== Transmembrane 9 superfamily member (Gm364) in Mus musculus [A2AFI6] ==

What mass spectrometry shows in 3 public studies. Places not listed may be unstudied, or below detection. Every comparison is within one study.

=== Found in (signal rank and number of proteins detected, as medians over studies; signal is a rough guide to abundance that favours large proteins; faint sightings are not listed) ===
* NSC-34 cells — no. 400 of 6300 (1 study)
* MH22a cells — no. 2400 of 6300 (1 study)

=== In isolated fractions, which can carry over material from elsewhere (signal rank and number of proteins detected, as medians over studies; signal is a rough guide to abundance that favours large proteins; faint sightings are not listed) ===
* E0771 LM2 cells, plasma membrane — no. 620 of 3300 (1 study)